== SH3BGRL2, SH3 domain binding glutamate rich protein like 2 in Sus scrofa [A0A5G2R9U8] ==

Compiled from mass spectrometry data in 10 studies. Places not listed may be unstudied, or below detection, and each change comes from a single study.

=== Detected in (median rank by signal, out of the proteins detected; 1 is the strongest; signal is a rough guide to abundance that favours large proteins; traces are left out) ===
• cecum: rank 600 of 3500 (1 study)
• blood plasma: rank 380 of 1000 (1 study)
• proximal colon: rank 700 of 3500 (1 study)
• stomach pylorus: rank 820 of 3000 (1 study)
• pancreatic ductal organoids: rank 1500 of 8300 (1 study)
• ileum: rank 1100 of 3300 (1 study)
• caudate nucleus: rank 1400 of 5100 (1 study)
• cerebral cortex: rank 1500 of 4600 (1 study)
• jejunum: rank 1300 of 3500 (1 study)
• duodenum: rank 1300 of 3500 (1 study)
• endometrium: rank 1600 of 5100 (1 study)
• stomach fundus: rank 1200 of 2400 (1 study)
• lung: rank 1900 of 6100 (1 study)
• lung: rank 2000 of 4600 (1 study)
• liver: rank 2200 of 5600 (1 study)
• pancreas: rank 3400 of 6900 (1 study)

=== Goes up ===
• backfat of Ningxiang barrow pigs | 360 days vs 60 days of age | 1.8x (n=3)